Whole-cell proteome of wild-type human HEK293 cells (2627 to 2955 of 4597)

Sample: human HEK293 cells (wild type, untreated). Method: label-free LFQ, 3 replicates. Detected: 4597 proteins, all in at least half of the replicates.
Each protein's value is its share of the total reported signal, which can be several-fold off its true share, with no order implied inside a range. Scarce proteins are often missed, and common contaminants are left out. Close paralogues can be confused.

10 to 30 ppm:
Gene name	Accession	Description
ABCB7	O75027	Iron-sulfur clusters transporter ABCB7, mitochondrial
ABHD11	Q8NFV4	sn-1-specific diacylglycerol lipase ABHD11
ABT1	Q9ULW3	Activator of basal transcription 1
ACSL1	P33121	Long-chain-fatty-acid--CoA ligase 1
ACTR10	Q9NZ32	Actin-related protein 10
ACTR1B	P42025	Beta-centractin
ADPRS	Q9NX46	ADP-ribosylhydrolase ARH3
AKAP8	O43823	A-kinase anchor protein 8
ALDH6A1	Q02252	Methylmalonate-semialdehyde/malonate-semialdehyde dehydrogenase [acylating], mitochondrial
AMOT	Q4VCS5	Angiomotin
ANKRD17	O75179	Ankyrin repeat domain-containing protein 17
ANXA3	P12429	Annexin A3
APP	P05067	Amyloid-beta precursor protein
ARF5	P84085	ADP-ribosylation factor 5
ARF6	P62330	ADP-ribosylation factor 6
ARHGEF7	Q14155	Rho guanine nucleotide exchange factor 7
ARPC5L	Q9BPX5	Actin-related protein 2/3 complex subunit 5-like protein
ASAH1	Q13510	Acid ceramidase
ASCC2	Q9H1I8	Activating signal cointegrator 1 complex subunit 2
ASPH	Q12797	Aspartyl/asparaginyl beta-hydroxylase
ASPSCR1	Q9BZE9	Tether containing UBX domain for GLUT4
ATP13A1	Q9HD20	Endoplasmic reticulum transmembrane helix translocase
ATP6AP1	Q15904	V-type proton ATPase subunit S1
ATP6AP2	O75787	Renin receptor
B4GAT1	O43505	Beta-1,4-glucuronyltransferase 1
BCS1L	Q9Y276	Mitochondrial chaperone BCS1
BPTF	Q12830	Nucleosome-remodeling factor subunit BPTF
BROX	Q5VW32	BRO1 domain-containing protein BROX
BUB1B	O60566	Mitotic checkpoint serine/threonine-protein kinase BUB1 beta
C5orf22	Q49AR2	UPF0489 protein C5orf22
CALCOCO2	Q13137	Calcium-binding and coiled-coil domain-containing protein 2
CCDC12	Q8WUD4	Coiled-coil domain-containing protein 12
CCDC97	Q96F63	Coiled-coil domain-containing protein 97
CCNT1	O60563	Cyclin-T1
CD59	P13987	CD59 glycoprotein
CDC42BPA	Q5VT25	Serine/threonine-protein kinase MRCK alpha
CDCA8	Q53HL2	Borealin
CDH2	P19022	Cadherin-2
CDK6	Q00534	Cyclin-dependent kinase 6
CDKAL1	Q5VV42	Threonylcarbamoyladenosine tRNA methylthiotransferase
CERT1	Q9Y5P4	Ceramide transfer protein
CETN2	P41208	Centrin-2
CHD8	Q9HCK8	Chromodomain-helicase-DNA-binding protein 8
CHLSN	Q9BRJ6	Protein cholesin
CHMP2A	O43633	Charged multivesicular body protein 2a
CHMP7	Q8WUX9	Charged multivesicular body protein 7
CLIP1	P30622	CAP-Gly domain-containing linker protein 1
CLN6	Q9NWW5	Ceroid-lipofuscinosis neuronal protein 6
CLPTM1	O96005	Putative lipid scramblase CLPTM1
CLPTM1L	Q96KA5	Lipid scramblase CLPTM1L
CNOT10	Q9H9A5	CCR4-NOT transcription complex subunit 10
COA4	Q9NYJ1	Cytochrome c oxidase assembly factor 4 homolog, mitochondrial
COG2	Q14746	Conserved oligomeric Golgi complex subunit 2
COG7	P83436	Conserved oligomeric Golgi complex subunit 7
CPNE8	Q86YQ8	Copine-8
CRLF3	Q8IUI8	Cytokine receptor-like factor 3
CUL5	Q93034	Cullin-5
CYB5R1	Q9UHQ9	NADH-cytochrome b5 reductase 1
DAXX	Q9UER7	Death domain-associated protein 6
DCAF8	Q5TAQ9	DDB1- and CUL4-associated factor 8
DCK	P27707	Deoxycytidine kinase
DCPS	Q96C86	m7GpppX diphosphatase
DDX31	Q9H8H2	ATP-dependent DNA helicase DDX31
DDX49	Q9Y6V7	Probable ATP-dependent RNA helicase DDX49
DHODH	Q02127	Dihydroorotate dehydrogenase (quinone), mitochondrial
DHRS7B	Q6IAN0	Dehydrogenase/reductase SDR family member 7B
DHX33	Q9H6R0	ATP-dependent RNA helicase DHX33
DHX40	Q8IX18	Probable ATP-dependent RNA helicase DHX40
DIAPH3	Q9NSV4	Protein diaphanous homolog 3
DIP2B	Q9P265	Disco-interacting protein 2 homolog B
DLG1	Q12959	Disks large homolog 1
DLGAP5	Q15398	Disks large-associated protein 5
DMAP1	Q9NPF5	DNA methyltransferase 1-associated protein 1
DNAAF10	Q96MX6	Dynein axonemal assembly factor 10
DNAJC10	Q8IXB1	DnaJ homolog subfamily C member 10
DNM1	Q05193	Dynamin-1
DPCD	Q9BVM2	Protein DPCD
DPH1	Q9BZG8	2-(3-amino-3-carboxypropyl)histidine synthase subunit 1
ECT2	Q9H8V3	Protein ECT2
EFHD1	Q9BUP0	EF-hand domain-containing protein D1
EFL1	Q7Z2Z2	Elongation factor-like GTPase 1
EIF4E2	O60573	Eukaryotic translation initiation factor 4E type 2
ELMOD2	Q8IZ81	ELMO domain-containing protein 2
ELOA	Q14241	Elongin-A
EMC8	O43402	ER membrane protein complex subunit 8
ERCC3	P19447	General transcription and DNA repair factor IIH helicase/translocase subunit XPB
ERLIN1	O75477	Erlin-1
ESF1	Q9H501	ESF1 homolog
ESPL1	Q14674	Separin
EXOC1	Q9NV70	Exocyst complex component 1
EXOC5	O00471	Exocyst complex component 5
EXOC8	Q8IYI6	Exocyst complex component 8
EXOSC8	Q96B26	Exosome complex component RRP43
EZH2	Q15910	Histone-lysine N-methyltransferase EZH2
FAH	P16930	Fumarylacetoacetase
FAHD1	Q6P587	Oxaloacetate tautomerase FAHD1, mitochondrial
FAM114A2	Q9NRY5	Protein FAM114A2
FARP1	Q9Y4F1	FERM, ARHGEF and pleckstrin domain-containing protein 1
FASTKD2	Q9NYY8	FAST kinase domain-containing protein 2, mitochondrial
FASTKD5	Q7L8L6	FAST kinase domain-containing protein 5, mitochondrial
FRA10AC1	Q70Z53	Protein FRA10AC1
FRG1	Q14331	Protein FRG1
GADD45GIP1	Q8TAE8	Large ribosomal subunit protein mL64
GAK	O14976	Cyclin-G-associated kinase
GALNT7	Q86SF2	N-acetylgalactosaminyltransferase 7
GATAD2A	Q86YP4	Transcriptional repressor p66-alpha
GATAD2B	Q8WXI9	Transcriptional repressor p66-beta
GEMIN6	Q8WXD5	Gem-associated protein 6
GINS2	Q9Y248	DNA replication complex GINS protein PSF2
GMPPB	Q9Y5P6	Mannose-1-phosphate guanylyltransferase catalytic subunit beta
GNAI2	P04899	Guanine nucleotide-binding protein G(i) subunit alpha-2
GNG5	P63218	Guanine nucleotide-binding protein G(I)/G(S)/G(O) subunit gamma-5
GPD1L	Q8N335	Glycerol-3-phosphate dehydrogenase 1-like protein
GPT2	Q8TD30	Alanine aminotransferase 2
GRAMD1A	Q96CP6	Protein Aster-A
GTF3C3	Q9Y5Q9	General transcription factor 3C polypeptide 3
HAUS5	O94927	HAUS augmin-like complex subunit 5
HAX1	O00165	HCLS1-associated protein X-1
HDHD2	Q9H0R4	Haloacid dehalogenase-like hydrolase domain-containing protein 2
HEBP2	Q9Y5Z4	Heme-binding protein 2
HGH1	Q9BTY7	Protein HGH1 homolog
HIBADH	P31937	3-hydroxyisobutyrate dehydrogenase, mitochondrial
HPS6	Q86YV9	BLOC-2 complex member HPS6
HS2ST1	Q7LGA3	Heparan sulfate 2-O-sulfotransferase 1
INTS13	Q9NVM9	Integrator complex subunit 13
INTS14	Q96SY0	Integrator complex subunit 14
IST1	P53990	IST1 homolog
JMJD6	Q6NYC1	Bifunctional arginine demethylase and lysyl-hydroxylase JMJD6
KBTBD6	Q86V97	Kelch repeat and BTB domain-containing protein 6
KIAA2013	Q8IYS2	Uncharacterized protein KIAA2013
KLC4	Q9NSK0	Kinesin light chain 4
KLHL15	Q96M94	Kelch-like protein 15
KNTC1	P50748	Kinetochore-associated protein 1
LAMTOR5	O43504	Ragulator complex protein LAMTOR5
LNPEP	Q9UIQ6	Leucyl-cystinyl aminopeptidase
LPCAT1	Q8NF37	Lysophosphatidylcholine acyltransferase 1
LRRFIP1	Q32MZ4	Leucine-rich repeat flightless-interacting protein 1
LZIC	Q8WZA0	Protein LZIC
MAD2L1	Q13257	Mitotic spindle assembly checkpoint protein MAD2A
MAOA	P21397	Amine oxidase [flavin-containing] A
MAP2K4	P45985	Dual specificity mitogen-activated protein kinase kinase 4
MAP4K4	O95819	Mitogen-activated protein kinase kinase kinase kinase 4
MCRIP1	C9JLW8	Mapk-regulated corepressor-interacting protein 1
MCU	Q8NE86	Calcium uniporter protein, mitochondrial
MFN2	O95140	Mitofusin-2
MGST1	P10620	Microsomal glutathione S-transferase 1
MINPP1	Q9UNW1	Multiple inositol polyphosphate phosphatase 1
MLF2	Q15773	Myeloid leukemia factor 2
MLKL	Q8NB16	Mixed lineage kinase domain-like protein
MMGT1	Q8N4V1	ER membrane protein complex subunit 5
MOCS2	O96007	Molybdopterin synthase catalytic subunit
MORC3	Q14149	MORC family CW-type zinc finger protein 3
MPDU1	O75352	Mannose-P-dolichol utilization defect 1 protein
MPP1	Q00013	55 kDa erythrocyte membrane protein
MRPL14	Q6P1L8	Large ribosomal subunit protein uL14m
MRPL22	Q9NWU5	Large ribosomal subunit protein uL22m
MRPL23	Q16540	Large ribosomal subunit protein uL23m
MRPL27	Q9P0M9	Large ribosomal subunit protein bL27m
MRPL48	Q96GC5	Large ribosomal subunit protein mL48
MRPL58	Q14197	Large ribosomal subunit protein mL62
MRPS18A	Q9NVS2	Large ribosomal subunit protein mL66
MSH3	P20585	DNA mismatch repair protein Msh3
MTR	Q99707	Methionine synthase
MZT2B	Q6NZ67	Mitotic-spindle organizing protein 2B
NAA16	Q6N069	N-alpha-acetyltransferase 16, NatA auxiliary subunit
NCAPD3	P42695	Condensin-2 complex subunit D3
NCAPG2	Q86XI2	Condensin-2 complex subunit G2
NCBP2	P52298	Nuclear cap-binding protein subunit 2
NDC80	O14777	Kinetochore protein NDC80 homolog
NDUFB1	O75438	NADH dehydrogenase [ubiquinone] 1 beta subcomplex subunit 1
NDUFS7	O75251	NADH dehydrogenase [ubiquinone] iron-sulfur protein 7, mitochondrial
NELFA	Q9H3P2	Negative elongation factor A
NFS1	Q9Y697	Cysteine desulfurase
NFYC	Q13952	Nuclear transcription factor Y subunit gamma
NIPBL	Q6KC79	Nipped-B-like protein
NMD3	Q96D46	60S ribosomal export protein NMD3
NME3	Q13232	Nucleoside diphosphate kinase 3
NOP10	Q9NPE3	H/ACA ribonucleoprotein complex subunit 3
NOP9	Q86U38	Nucleolar protein 9
NPC2	P61916	NPC intracellular cholesterol transporter 2
NRBP1	Q9UHY1	Nuclear receptor-binding protein
NSD2	O96028	Histone-lysine N-methyltransferase NSD2
NSUN6	Q8TEA1	tRNA (cytosine(72)-C(5))-methyltransferase NSUN6
NUB1	Q9Y5A7	NEDD8 ultimate buster 1
NUBP1	P53384	Cytosolic Fe-S cluster assembly factor NUBP1
NUDT1	P36639	Oxidized purine nucleoside triphosphate hydrolase
NUDT15	Q9NV35	Nucleotide triphosphate diphosphatase NUDT15
NUDT16L1	Q9BRJ7	Tudor-interacting repair regulator protein
NUDT2	P50583	Bis(5'-nucleosyl)-tetraphosphatase [asymmetrical]
NUDT3	O95989	Diphosphoinositol polyphosphate phosphohydrolase 1
NUDT4	Q9NZJ9	Diphosphoinositol polyphosphate phosphohydrolase 2
NUDT9	Q9BW91	ADP-ribose pyrophosphatase, mitochondrial
NUP35	Q8NFH5	Nucleoporin NUP35
NUP58	Q9BVL2	Nucleoporin p58/p45
NXN	Q6DKJ4	Nucleoredoxin
OGFR	Q9NZT2	Opioid growth factor receptor
OVCA2	Q8WZ82	Esterase OVCA2
P4HA2	O15460	Prolyl 4-hydroxylase subunit alpha-2
PAPSS2	O95340	Bifunctional 3'-phosphoadenosine 5'-phosphosulfate synthase 2
PARG	Q86W56	Poly(ADP-ribose) glycohydrolase
PAXBP1	Q9Y5B6	PAX3- and PAX7-binding protein 1
PCBD1	P61457	Pterin-4-alpha-carbinolamine dehydratase
PCF11	O94913	Pre-mRNA cleavage complex 2 protein Pcf11
PDRG1	Q9NUG6	p53 and DNA damage-regulated protein 1
PEX14	O75381	Peroxisomal membrane protein PEX14
PHKA1	P46020	Phosphorylase b kinase regulatory subunit alpha, skeletal muscle isoform
PHKG2	P15735	Phosphorylase b kinase gamma catalytic chain, liver/testis isoform
PI4K2A	Q9BTU6	Phosphatidylinositol 4-kinase type 2-alpha
PICALM	Q13492	Phosphatidylinositol-binding clathrin assembly protein
PIGS	Q96S52	GPI-anchor transamidase component PIGS
PIP4K2A	P48426	Phosphatidylinositol 5-phosphate 4-kinase type-2 alpha
PIP5K1A	Q99755	Phosphatidylinositol 4-phosphate 5-kinase type-1 alpha
PLOD2	O00469	Procollagen-lysine,2-oxoglutarate 5-dioxygenase 2
PML	P29590	Protein PML
PMVK	Q15126	Phosphomevalonate kinase
POGLUT2	Q6UW63	Protein O-glucosyltransferase 2
POLE3	Q9NRF9	DNA polymerase epsilon subunit 3
POLR2K	P53803	DNA-directed RNA polymerases I, II, and III subunit RPABC4
POLR3F	Q9H1D9	DNA-directed RNA polymerase III subunit RPC6
PON2	Q15165	Serum paraoxonase/arylesterase 2
PPCS	Q9HAB8	Phosphopantothenate--cysteine ligase
PPIL3	Q9H2H8	Peptidyl-prolyl cis-trans isomerase-like 3
PPM1B	O75688	Protein phosphatase 1B
PPP1R2/PPP1R2B	P41236	Protein phosphatase inhibitor 2
PPP2R5E	Q16537	Serine/threonine-protein phosphatase 2A 56 kDa regulatory subunit epsilon isoform
PRCC	Q92733	Proline-rich protein PRCC
PRCP	P42785	Lysosomal Pro-X carboxypeptidase
PRKAR2B	P31323	cAMP-dependent protein kinase type II-beta regulatory subunit
PROCR	Q9UNN8	Endothelial protein C receptor
PRPSAP1	Q14558	Phosphoribosyl pyrophosphate synthase-associated protein 1
PSME3IP1	Q9GZU8	PSME3-interacting protein
PSMG3	Q9BT73	Proteasome assembly chaperone 3
PTBP3	O95758	Polypyrimidine tract-binding protein 3
PTPN9	P43378	Tyrosine-protein phosphatase non-receptor type 9
PTPRF	P10586	Receptor-type tyrosine-protein phosphatase F
RAB11FIP1	Q6WKZ4	Rab11 family-interacting protein 1
RAB4A	P20338	Ras-related protein Rab-4A
RAB9A	P51151	Ras-related protein Rab-9A
RABGAP1	Q9Y3P9	Rab GTPase-activating protein 1
RAI14	Q9P0K7	Ankycorbin
RAP2B	P61225	Ras-related protein Rap-2b
RBBP6	Q7Z6E9	E3 ubiquitin-protein ligase RBBP6
RELCH	Q9P260	RAB11-binding protein RELCH
REPS1	Q96D71	RalBP1-associated Eps domain-containing protein 1
REXO2	Q9Y3B8	Oligoribonuclease, mitochondrial
RFC1	P35251	Replication factor C subunit 1
RIC8A	Q9NPQ8	Chaperone Ric-8A
RNASEH2C	Q8TDP1	Ribonuclease H2 subunit C
RNF126	Q9BV68	E3 ubiquitin-protein ligase RNF126
ROCK2	O75116	Rho-associated protein kinase 2
RPAP1	Q9BWH6	RNA polymerase II-associated protein 1
RPS6KB1	P23443	Ribosomal protein S6 kinase beta-1
RPUSD2	Q8IZ73	Pseudouridylate synthase RPUSD2
RRAGC	Q9HB90	Ras-related GTP-binding protein C
RRP9	O43818	U3 small nucleolar RNA-interacting protein 2
RUFY1	Q96T51	RUN and FYVE domain-containing protein 1
RWDD1	Q9H446	RWD domain-containing protein 1
SAP30BP	Q9UHR5	SAP30-binding protein
SCAF4	O95104	SR-related and CTD-associated factor 4
SCCPDH	Q8NBX0	Saccharopine dehydrogenase-like oxidoreductase
SEC62	Q99442	Translocation protein SEC62
SETD7	Q8WTS6	Histone-lysine N-methyltransferase SETD7
SIRT1	Q96EB6	NAD-dependent protein deacetylase sirtuin-1
SIRT2	Q8IXJ6	NAD-dependent protein deacetylase sirtuin-2
SKP2	Q13309	S-phase kinase-associated protein 2
SLC25A24	Q6NUK1	Mitochondrial adenyl nucleotide antiporter SLC25A24
SMARCAD1	Q9H4L7	SWI/SNF-related matrix-associated actin-dependent regulator of chromatin subfamily A containing DEAD/H box 1
SMARCD1	Q96GM5	SWI/SNF-related matrix-associated actin-dependent regulator of chromatin subfamily D member 1
SMPD4	Q9NXE4	Sphingomyelin phosphodiesterase 4
SMYD5	Q6GMV2	Protein-lysine N-trimethyltransferase SMYD5
SNAP23	O00161	Synaptosomal-associated protein 23
SPCS3	P61009	Signal peptidase complex subunit 3
SPEN	Q96T58	Msx2-interacting protein
SPR	P35270	Sepiapterin reductase
SPRYD4	Q8WW59	SPRY domain-containing protein 4
SPTLC1	O15269	Serine palmitoyltransferase 1
SRP19	P09132	Signal recognition particle 19 kDa protein
SRXN1	Q9BYN0	Sulfiredoxin-1
STAMBP	O95630	STAM-binding protein
STK39	Q9UEW8	STE20/SPS1-related proline-alanine-rich protein kinase
STRN3	Q13033	Striatin-3
STXBP2	Q15833	Syntaxin-binding protein 2
SUZ12	Q15022	Polycomb protein SUZ12
SWAP70	Q9UH65	Switch-associated protein 70
SYNGR2	O43760	Synaptogyrin-2
TBL1XR1	Q9BZK7	F-box-like/WD repeat-containing protein TBL1XR1
TBL2	Q9Y4P3	Transducin beta-like protein 2
TERF2IP	Q9NYB0	Telomeric repeat-binding factor 2-interacting protein 1
THUMPD1	Q9NXG2	THUMP domain-containing protein 1
THYN1	Q9P016	Thymocyte nuclear protein 1
TIA1	P31483	Cytotoxic granule associated RNA binding protein TIA1
TIMELESS	Q9UNS1	Protein timeless homolog
TKFC	Q3LXA3	Triokinase/FMN cyclase
TMEM201	Q5SNT2	Transmembrane protein 201
TMT1A	Q9H8H3	Thiol S-methyltransferase TMT1A
TMX3	Q96JJ7	Protein disulfide-isomerase TMX3
TOE1	Q96GM8	Target of EGR1 protein 1
TOMM20	Q15388	Mitochondrial import receptor subunit TOM20 homolog
TP53RK	Q96S44	EKC/KEOPS complex subunit TP53RK
TPMT	P51580	Thiopurine S-methyltransferase
TRIM26	Q12899	Tripartite motif-containing protein 26
TRIM65	Q6PJ69	E3 ubiquitin-protein ligase TRIM65
TRIP11	Q15643	Thyroid receptor-interacting protein 11
TRIR	Q9BQ61	Telomerase RNA component interacting RNase
TRNT1	Q96Q11	CCA tRNA nucleotidyltransferase 1, mitochondrial
TSG101	Q99816	Tumor susceptibility gene 101 protein
TTF2	Q9UNY4	Transcription termination factor 2
TUBB3	Q13509	Tubulin beta-3 chain
TYW3	Q6IPR3	tRNA wybutosine-synthesizing protein 3 homolog
UBE2V2	Q15819	Ubiquitin-conjugating enzyme E2 variant 2
UBE2Z	Q9H832	Ubiquitin-conjugating enzyme E2 Z
UBE4A	Q14139	Ubiquitin conjugation factor E4 A
UBE4B	O95155	Ubiquitin conjugation factor E4 B
URB2	Q14146	Unhealthy ribosome biogenesis protein 2 homolog
URI1	O94763	Unconventional prefoldin RPB5 interactor 1
USP16	Q9Y5T5	Ubiquitin carboxyl-terminal hydrolase 16
VAC14	Q08AM6	Protein VAC14 homolog
VPS25	Q9BRG1	Vacuolar protein-sorting-associated protein 25
VPS53	Q5VIR6	Vacuolar protein sorting-associated protein 53 homolog
WAC	Q9BTA9	WW domain-containing adapter protein with coiled-coil
WASF2	Q9Y6W5	Actin-binding protein WASF2
WDR11	Q9BZH6	WD repeat-containing protein 11
WDR62	O43379	WD repeat-containing protein 62
XRCC4	Q13426	DNA repair protein XRCC4
ZC3H7A	Q8IWR0	Zinc finger CCCH domain-containing protein 7A
ZCCHC8	Q6NZY4	Zinc finger CCHC domain-containing protein 8
ZNF638	Q14966	Zinc finger protein 638
ZNF711	Q9Y462	Zinc finger protein 711
ZNG1A/ZNG1B/ZNG1E/…	Q9BRT8	Zinc-regulated GTPase metalloprotein activator 1A